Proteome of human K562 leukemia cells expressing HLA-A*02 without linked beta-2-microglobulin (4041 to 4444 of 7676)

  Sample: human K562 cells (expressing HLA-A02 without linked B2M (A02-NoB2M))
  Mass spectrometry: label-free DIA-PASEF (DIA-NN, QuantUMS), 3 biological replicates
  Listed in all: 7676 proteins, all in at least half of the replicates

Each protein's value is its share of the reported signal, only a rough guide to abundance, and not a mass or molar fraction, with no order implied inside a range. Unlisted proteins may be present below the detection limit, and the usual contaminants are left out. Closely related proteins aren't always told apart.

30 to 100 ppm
ABCB7 (Iron-sulfur clusters transporter ABCB7, mitochondrial); ACADSB (Short/branched chain specific acyl-CoA dehydrogenase, mitochondrial); ADO (2-aminoethanethiol dioxygenase); ADPGK (ADP-dependent glucokinase); AGO3 (Protein argonaute-3); AKT2 (RAC-beta serine/threonine-protein kinase); ANKRD44 (Serine/threonine-protein phosphatase 6 regulatory ankyrin repeat subunit B); ARHGEF12 (Rho guanine nucleotide exchange factor 12); ASCC1 (Activating signal cointegrator 1 complex subunit 1); ASMTL (Probable bifunctional dTTP/UTP pyrophosphatase/methyltransferase protein); ATP11B (Phospholipid-transporting ATPase IF); ATP2B1 (Plasma membrane calcium-transporting ATPase 1); C1orf122 (Uncharacterized protein C1orf122); CCDC93 (Coiled-coil domain-containing protein 93); CCNB2 (G2/mitotic-specific cyclin-B2); CCNH (Cyclin-H); CDCA3 (Cell division cycle-associated protein 3); CMPK2 (UMP-CMP kinase 2, mitochondrial); CT55 (Cancer/testis antigen 55); D2HGDH (D-2-hydroxyglutarate dehydrogenase, mitochondrial); DHRS3 (Short-chain dehydrogenase/reductase 3); DUS2 (tRNA-dihydrouridine(20) synthase [NAD(P)+]-like); ELF1 (ETS-related transcription factor Elf-1); EXOC3 (Exocyst complex component 3); EXOC7 (Exocyst complex component 7); EXOC8 (Exocyst complex component 8); FRYL (Protein furry homolog-like); FUCA2 (Plasma alpha-L-fucosidase).
GALNT7 (N-acetylgalactosaminyltransferase 7); GFM2 (Ribosome-releasing factor 2, mitochondrial); GINS1 (DNA replication complex GINS protein PSF1); GK (Glycerol kinase); GNL3L (Guanine nucleotide-binding protein-like 3-like protein); GSTZ1 (Maleylacetoacetate isomerase); HOXB4 (Homeobox protein Hox-B4); IFI30 (Gamma-interferon-inducible lysosomal thiol reductase); ITGB5 (Integrin beta-5); KBTBD8 (Kelch repeat and BTB domain-containing protein 8); KIF23 (Kinesin-like protein KIF23); KIF5A (Kinesin heavy chain isoform 5A); KIN (DNA/RNA-binding protein KIN17); KLC2 (Kinesin light chain 2); LANCL2 (LanC-like protein 2); LPCAT3 (Lysophospholipid acyltransferase 5); MAGEA9 (Melanoma-associated antigen 9); MALT1 (Mucosa-associated lymphoid tissue lymphoma translocation protein 1); MAP3K20 (Mitogen-activated protein kinase kinase kinase 20); MAX (Protein max); MFF (Mitochondrial fission factor); MIB1 (E3 ubiquitin-protein ligase MIB1); MPHOSPH6 (M-phase phosphoprotein 6); MPHOSPH8 (M-phase phosphoprotein 8); MRPL32 (Large ribosomal subunit protein bL32m); MYD88 (Myeloid differentiation primary response protein MyD88); MYO1D (Unconventional myosin-Id); MYO9B (Unconventional myosin-IXb).
NAT14 (Probable N-acetyltransferase 14); NCAPD3 (Condensin-2 complex subunit D3); NDUFAF6 (NADH dehydrogenase (ubiquinone) complex I, assembly factor 6); NDUFS4 (NADH dehydrogenase [ubiquinone] iron-sulfur protein 4, mitochondrial); NOM1 (Nucleolar MIF4G domain-containing protein 1); NSMCE4A (Non-structural maintenance of chromosomes element 4 homolog A); PAGE2B/PAGE2 (Putative G antigen family E member 3); PDCD2L (Programmed cell death protein 2-like); PDF (Peptide deformylase, mitochondrial); PIEZO1 (Piezo-type mechanosensitive ion channel component 1); PIGU (GPI-anchor transamidase component PIGU); PIK3C2A (Phosphatidylinositol 4-phosphate 3-kinase C2 domain-containing subunit alpha); PIK3CB (Phosphatidylinositol 4,5-bisphosphate 3-kinase catalytic subunit beta isoform); PKN3 (Serine/threonine-protein kinase N3); PLCD1 (1-phosphatidylinositol 4,5-bisphosphate phosphodiesterase delta-1); PLS3 (Plastin-3); POFUT2 (GDP-fucose protein O-fucosyltransferase 2); PPM1H (Protein phosphatase 1H); PPP1R13L (RelA-associated inhibitor); PPP1R3D (Protein phosphatase 1 regulatory subunit 3D); PTPN6 (Tyrosine-protein phosphatase non-receptor type 6); Q6ZSR9 (Uncharacterized protein FLJ45252); RBBP6 (E3 ubiquitin-protein ligase RBBP6); RDH14 (Retinol dehydrogenase 14); RECQL5 (ATP-dependent DNA helicase Q5); RFESD (Rieske domain-containing protein); RUFY3 (Protein RUFY3); RUSF1 (RUS family member 1).
RXRB (Retinoic acid receptor RXR-beta); SCD (Stearoyl-CoA desaturase); SETD3 (Actin-histidine N-methyltransferase); SGMS1 (Phosphatidylcholine:ceramide cholinephosphotransferase 1); SIRT2 (NAD-dependent protein deacetylase sirtuin-2); SLBP (Histone RNA hairpin-binding protein); SMAP1 (Stromal membrane-associated protein 1); SNX15 (Sorting nexin-15); STAT6 (Signal transducer and activator of transcription 6); STX16 (Syntaxin-16); SUGP1 (SURP and G-patch domain-containing protein 1); SUN2 (SUN domain-containing protein 2); SURF2 (Surfeit locus protein 2); SYK (Tyrosine-protein kinase SYK); TGS1 (Trimethylguanosine synthase); THAP11 (THAP domain-containing protein 11); TNPO2 (Transportin-2); TOR1AIP2 (Torsin-1A-interacting protein 2); TRABD (TraB domain-containing protein); TRIM11 (E3 ubiquitin-protein ligase TRIM11); TRIM56 (E3 ubiquitin-protein ligase TRIM56); TRIP4 (Activating signal cointegrator 1); TTC19 (Tetratricopeptide repeat protein 19, mitochondrial); UBN2 (Ubinuclein-2); URI1 (Unconventional prefoldin RPB5 interactor 1); WDR24 (GATOR2 complex protein WDR24); YPEL5 (Protein yippee-like 5); ZKSCAN8 (Zinc finger protein with KRAB and SCAN domains 8).

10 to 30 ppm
ABCC1 (Multidrug resistance-associated protein 1); ABHD11 (sn-1-specific diacylglycerol lipase ABHD11); ABRAXAS1 (BRCA1-A complex subunit Abraxas 1); AGFG2 (Arf-GAP domain and FG repeat-containing protein 2); AIFM2 (Ferroptosis suppressor protein 1); AKT1 (RAC-alpha serine/threonine-protein kinase); ALG1 (Chitobiosyldiphosphodolichol beta-mannosyltransferase); ALG8 (Dolichyl pyrophosphate Glc1Man9GlcNAc2 alpha-1,3-glucosyltransferase); AMMECR1 (Nuclear protein AMMECR1); ANKS1A (Ankyrin repeat and SAM domain-containing protein 1A); ARHGAP19 (Rho GTPase-activating protein 19); ARMCX3 (Armadillo repeat-containing X-linked protein 3); ASDURF (ASNSD1 upstream open reading frame protein); ATP6V0D2 (V-type proton ATPase subunit d 2); B3GAT3 (Galactosylgalactosylxylosylprotein 3-beta-glucuronosyltransferase 3); BAG3 (BAG family molecular chaperone regulator 3); BAG5 (BAG family molecular chaperone regulator 5); BAZ2A (Bromodomain adjacent to zinc finger domain protein 2A); BHLHE40 (Class E basic helix-loop-helix protein 40); BLTP3A (Bridge-like lipid transfer protein family member 3A); BOD1L1 (Biorientation of chromosomes in cell division protein 1-like 1); BOLA3 (BolA-like protein 3); BORCS5 (BLOC-1-related complex subunit 5); BPGM (Bisphosphoglycerate mutase); BRAP (BRCA1-associated protein); BTAF1 (TATA-binding protein-associated factor 172); C1orf50 (Uncharacterized protein C1orf50); C2CD5 (C2 domain-containing protein 5); C2orf76 (UPF0538 protein C2orf76).
C8orf82 (UPF0598 protein C8orf82); CAMK2D (Calcium/calmodulin-dependent protein kinase type II subunit delta); CANT1 (Soluble calcium-activated nucleotidase 1); CCDC134 (Coiled-coil domain-containing protein 134); CDC123 (Translation initiation factor eIF2 assembly protein); CDC25C (M-phase inducer phosphatase 3); CDC42EP1 (Cdc42 effector protein 1); CDK2AP1 (Cyclin-dependent kinase 2-associated protein 1); CDK8 (Cyclin-dependent kinase 8); CEP131 (Centrosomal protein of 131 kDa); CEP44 (Centrosomal protein of 44 kDa); CFAP36 (Cilia- and flagella-associated protein 36); CHML (Rab proteins geranylgeranyltransferase component A 2); CHTF18 (Chromosome transmission fidelity protein 18 homolog); CMSS1 (Protein CMSS1); CNNM3 (Metal transporter CNNM3); COMMD4 (COMM domain-containing protein 4); COMMD8 (COMM domain-containing protein 8); COQ3 (Ubiquinone biosynthesis O-methyltransferase, mitochondrial); CPQ (Carboxypeptidase Q); CPSF4 (Cleavage and polyadenylation specificity factor subunit 4); CSNK1G2 (Casein kinase I isoform gamma-2); CT47A1 (Cancer/testis antigen 47A); CUSTOS (Protein CUSTOS); CYP20A1 (Cytochrome P450 20A1); CYTH1 (Cytohesin-1); DDA1 (DET1- and DDB1-associated protein 1); DGCR8 (Microprocessor complex subunit DGCR8); DHPS (Deoxyhypusine synthase).
DHRS1 (Dehydrogenase/reductase SDR family member 1); DHRS7B (Dehydrogenase/reductase SDR family member 7B); DHTKD1 (2-oxoadipate dehydrogenase complex component E1); DHX40 (Probable ATP-dependent RNA helicase DHX40); DLK1 (Protein delta homolog 1); DMXL1 (DmX-like protein 1); DNA2 (DNA replication ATP-dependent helicase/nuclease DNA2); DNAAF10 (Dynein axonemal assembly factor 10); DNAJB2 (DnaJ homolog subfamily B member 2); DSTYK (Dual serine/threonine and tyrosine protein kinase); EEIG2 (EEIG family member 2); EHD4 (EH domain-containing protein 4); EIF2AK4 (eIF-2-alpha kinase GCN2); EIF4E2 (Eukaryotic translation initiation factor 4E type 2); ELL (RNA polymerase II elongation factor ELL); EOGT (EGF domain-specific O-linked N-acetylglucosamine transferase); EP300 (Histone acetyltransferase p300); EPB41L5 (Band 4.1-like protein 5); ERG28 (Ergosterol biosynthetic protein 28 homolog); FAM120B (Constitutive coactivator of peroxisome proliferator-activated receptor gamma); FAM210B (Protein FAM210B, mitochondrial); FAM83D (Protein FAM83D); FANCB (Fanconi anemia group B protein); FAR1 (Fatty acyl-CoA reductase 1); FASTKD3 (FAST kinase domain-containing protein 3, mitochondrial); FBXL18 (F-box/LRR-repeat protein 18); FCHSD1 (F-BAR and double SH3 domains protein 1); FCSK (L-fucose kinase); FDX2 (Ferredoxin-2, mitochondrial).
FMR1 (Fragile X messenger ribonucleoprotein 1); FOXK2 (Forkhead box protein K2); FPGT (Fucose-1-phosphate guanylyltransferase); FSAF1 (40S small subunit processome assembly factor 1); FURIN (Furin); GALNT12 (Polypeptide N-acetylgalactosaminyltransferase 12); GCFC2 (Intron Large complex component GCFC2); GCLC (Glutamate--cysteine ligase catalytic subunit); GEMIN2 (Gem-associated protein 2); GEMIN6 (Gem-associated protein 6); GGA2 (ADP-ribosylation factor-binding protein GGA2); GM2A (Ganglioside GM2 activator); GMPPB (Mannose-1-phosphate guanylyltransferase catalytic subunit beta); GNPAT (Dihydroxyacetone phosphate acyltransferase); GOLPH3L (Golgi phosphoprotein 3-like); GPR89A/GPR89B (Golgi pH regulator A); GSK3B (Glycogen synthase kinase-3 beta); GTF2H3 (General transcription factor IIH subunit 3); GTF3C2 (General transcription factor 3C polypeptide 2); GTF3C3 (General transcription factor 3C polypeptide 3); GTPBP3 (5-taurinomethyluridine-[tRNA] synthase subunit GTPB3, mitochondrial); GYS1 (Glycogen [starch] synthase, muscle); HAUS4 (HAUS augmin-like complex subunit 4); HLTF (Helicase-like transcription factor); HRAS (GTPase HRas); HSD17B7 (3-keto-steroid reductase/17-beta-hydroxysteroid dehydrogenase 7); IKZF1 (DNA-binding protein Ikaros); INF2 (Inverted formin-2); INTS5 (Integrator complex subunit 5).
INTS7 (Integrator complex subunit 7); IQSEC1 (IQ motif and SEC7 domain-containing protein 1); IRAK1 (Interleukin-1 receptor-associated kinase 1); ISG20L2 (Interferon-stimulated 20 kDa exonuclease-like 2); ITCH (E3 ubiquitin-protein ligase Itchy homolog); KAT7 (Histone acetyltransferase KAT7); KEL (Kell blood group glycoprotein); KIF15 (Kinesin-like protein KIF15); KIFAP3 (Kinesin-associated protein 3); KIFC3 (Kinesin-like protein KIFC3); KNOP1 (Lysine-rich nucleolar protein 1); LDLRAP1 (Low density lipoprotein receptor adapter protein 1); LGALS8 (Galectin-8); LRCH4 (Leucine-rich repeat and calponin homology domain-containing protein 4); LRRC20 (Leucine-rich repeat-containing protein 20); LYRM2 (LYR motif-containing protein 2); MACO1 (Macoilin); MAN1B1 (Endoplasmic reticulum mannosyl-oligosaccharide 1,2-alpha-mannosidase); MANBA (Beta-mannosidase); MAP4K4 (Mitogen-activated protein kinase kinase kinase kinase 4); MAPKAPK3 (MAP kinase-activated protein kinase 3); MCAT (Malonyl-CoA-acyl carrier protein transacylase, mitochondrial); MEAF6 (Chromatin modification-related protein MEAF6); MED12 (Mediator of RNA polymerase II transcription subunit 12); MED14 (Mediator of RNA polymerase II transcription subunit 14); MED28 (Mediator of RNA polymerase II transcription subunit 28); MEN1 (Menin); MIA2 (Melanoma inhibitory activity protein 2); MID1IP1 (Mid1-interacting protein 1).
MIER1 (Mesoderm induction early response protein 1); MIF4GD (MIF4G domain-containing protein); MIS12 (Protein MIS12 homolog); MLH1 (DNA mismatch repair protein Mlh1); MORF4L1 (Mortality factor 4-like protein 1); MRPL57 (Large ribosomal subunit protein mL63); MRPS24 (Small ribosomal subunit protein uS3m); MT-CO1 (Cytochrome c oxidase subunit 1); MTERF3 (Transcription termination factor 3, mitochondrial); MTHFS (5-formyltetrahydrofolate cyclo-ligase); N4BP1 (NEDD4-binding protein 1); NAA35 (N-alpha-acetyltransferase 35, NatC auxiliary subunit); NAA40 (N-alpha-acetyltransferase 40); NACC1 (Nucleus accumbens-associated protein 1); NAGA (Alpha-N-acetylgalactosaminidase); NCBP3 (Nuclear cap-binding protein subunit 3); NCK2 (Cytoplasmic protein NCK2); NCKIPSD (NCK-interacting protein with SH3 domain); NDUFAF7 (Protein arginine methyltransferase NDUFAF7, mitochondrial); NEU1 (Sialidase-1); NFATC1 (Nuclear factor of activated T-cells, cytoplasmic 1); NFKBIE (NF-kappa-B inhibitor epsilon); NME3 (Nucleoside diphosphate kinase 3); NMI (N-myc-interactor); NR2C2 (Nuclear receptor subfamily 2 group C member 2); NR2F2 (COUP transcription factor 2); NUDT2 (Bis(5'-nucleosyl)-tetraphosphatase [asymmetrical]); ORC6 (Origin recognition complex subunit 6); PAK4 (Serine/threonine-protein kinase PAK 4).
PARD3 (Partitioning defective 3 homolog); PARL (Presenilin-associated rhomboid-like protein, mitochondrial); PDCD7 (Programmed cell death protein 7); PDCL (Phosducin-like protein); PDPK1 (3-phosphoinositide-dependent protein kinase 1); PEDS1 (Plasmanylethanolamine desaturase 1); PEX11B (Peroxisomal membrane protein 11B); PEX16 (Peroxisomal membrane protein PEX16); PHF19 (PHD finger protein 19); PHLDB1 (Pleckstrin homology-like domain family B member 1); PI4K2A (Phosphatidylinositol 4-kinase type 2-alpha); PIK3CA (Phosphatidylinositol 4,5-bisphosphate 3-kinase catalytic subunit alpha isoform); PIK3CD (Phosphatidylinositol 4,5-bisphosphate 3-kinase catalytic subunit delta isoform); PIK3R1 (Phosphatidylinositol 3-kinase regulatory subunit alpha); PLCG2 (1-phosphatidylinositol 4,5-bisphosphate phosphodiesterase gamma-2); PLEKHA2 (Pleckstrin homology domain-containing family A member 2); PLEKHF2 (Pleckstrin homology domain-containing family F member 2); PNPLA6 (Patatin-like phospholipase domain-containing protein 6); POGLUT1 (Protein O-glucosyltransferase 1); POGLUT2 (Protein O-glucosyltransferase 2); POGZ (Pogo transposable element with ZNF domain); POLA2 (DNA polymerase alpha subunit B); POLR3E (DNA-directed RNA polymerase III subunit RPC5); POLRMT (DNA-directed RNA polymerase, mitochondrial); PRMT6 (Protein arginine N-methyltransferase 6); PSMB10 (Proteasome subunit beta type-10); PSRC1 (Proline/serine-rich coiled-coil protein 1); PTK2B (Protein-tyrosine kinase 2-beta); PTPMT1 (Phosphatidylglycerophosphatase and protein-tyrosine phosphatase 1).
PTPN12 (Tyrosine-protein phosphatase non-receptor type 12); PTPN18 (Tyrosine-protein phosphatase non-receptor type 18); QRSL1 (Glutamyl-tRNA(Gln) amidotransferase subunit A, mitochondrial); RAB4B (Ras-related protein Rab-4B); RASA1 (Ras GTPase-activating protein 1); RBM45 (RNA-binding protein 45); RBM6 (RNA-binding protein 6); RBMXL1 (RNA binding motif protein, X-linked-like-1); RCN1 (Reticulocalbin-1); RCOR3 (REST corepressor 3); REPS1 (RalBP1-associated Eps domain-containing protein 1); RFK (Riboflavin kinase); RHOXF2B/RHOXF2 (Rhox homeobox family member 2B); RILP (Rab-interacting lysosomal protein); RIOK3 (Serine/threonine-protein kinase RIO3); RPRD1A (Regulation of nuclear pre-mRNA domain-containing protein 1A); RPS6KB1 (Ribosomal protein S6 kinase beta-1); RRP7A (Ribosomal RNA-processing protein 7 homolog A); RSRC1 (Serine/Arginine-related protein 53); RWDD4 (RWD domain-containing protein 4); SCAF1 (Splicing factor, arginine/serine-rich 19); SCO2 (Protein SCO2 homolog, mitochondrial); SDE2 (Splicing regulator SDE2); SFN (14-3-3 protein sigma); SFSWAP (Splicing factor, suppressor of white-apricot homolog); SHMT1 (Serine hydroxymethyltransferase, cytosolic); SIL1 (Nucleotide exchange factor SIL1); SIPA1 (Signal-induced proliferation-associated protein 1); SLAIN2 (SLAIN motif-containing protein 2).
SLC12A6 (Solute carrier family 12 member 6); SLC30A7 (Zinc transporter 7); SLC35B1 (Solute carrier family 35 member B1); SLC67A1 (Solute carrier family 67 member A1); SMC1B (Structural maintenance of chromosomes protein 1B); SNIP1 (Smad nuclear-interacting protein 1); SPAG7 (Sperm-associated antigen 7); SPAST (Spastin); SPDL1 (Protein Spindly); SPHK1 (Sphingosine kinase 1); SPTBN2 (Spectrin beta chain, non-erythrocytic 2); SRBD1 (S1 RNA-binding domain-containing protein 1); SRR (Serine racemase); STARD7 (StAR-related lipid transfer protein 7, mitochondrial); TAF6 (Transcription initiation factor TFIID subunit 6); TBC1D10A (TBC1 domain family member 10A); TBC1D10B (TBC1 domain family member 10B); TBC1D23 (TBC1 domain family member 23); TEFM (Transcription elongation factor, mitochondrial); THNSL1 (Threonine synthase-like 1); TMEM101 (Transmembrane protein 101); TMEM115 (Transmembrane protein 115); TMEM161A (Transmembrane protein 161A); TMEM201 (Transmembrane protein 201); TMEM245 (Transmembrane protein 245); TMEM38B (Trimeric intracellular cation channel type B); TMOD1 (Tropomodulin-1); TMPPE (Transmembrane protein with metallophosphoesterase domain); TOR1B (Torsin-1B).
TRAPPC6B (Trafficking protein particle complex subunit 6B); TSC2 (Tuberin); TSEN34 (tRNA-splicing endonuclease subunit Sen34); TUBGCP4 (Gamma-tubulin complex component 4); UBE2L6 (Ubiquitin/ISG15-conjugating enzyme E2 L6); UBE2R2 (Ubiquitin-conjugating enzyme E2 R2); UBR1 (E3 ubiquitin-protein ligase UBR1); UBR2 (E3 ubiquitin-protein ligase UBR2); USP16 (Ubiquitin carboxyl-terminal hydrolase 16); USP19 (Ubiquitin carboxyl-terminal hydrolase 19); USP3 (Ubiquitin carboxyl-terminal hydrolase 3); USP36 (Ubiquitin carboxyl-terminal hydrolase 36); VARS2 (Valine--tRNA ligase, mitochondrial); VMA22 (Vacuolar ATPase assembly protein VMA22); VPS41 (Vacuolar protein sorting-associated protein 41 homolog); VSIR (V-type immunoglobulin domain-containing suppressor of T-cell activation); WASHC3 (WASH complex subunit 3); WDR55 (WD repeat-containing protein 55); WIPI2 (WD repeat domain phosphoinositide-interacting protein 2); WIZ (Protein Wiz); WRAP53 (Telomerase Cajal body protein 1); XPA (DNA repair protein complementing XP-A cells); XPR1 (Solute carrier family 53 member 1); ZC3H13 (Zinc finger CCCH domain-containing protein 13); ZDHHC3 (Palmitoyltransferase ZDHHC3); ZNF22 (Zinc finger protein 22); ZNF281 (Zinc finger protein 281); ZNF451 (E3 SUMO-protein ligase ZNF451); ZNF629 (Zinc finger protein 629).
ZNF687 (Zinc finger protein 687); ZNG1B (Zinc-regulated GTPase metalloprotein activator 1B).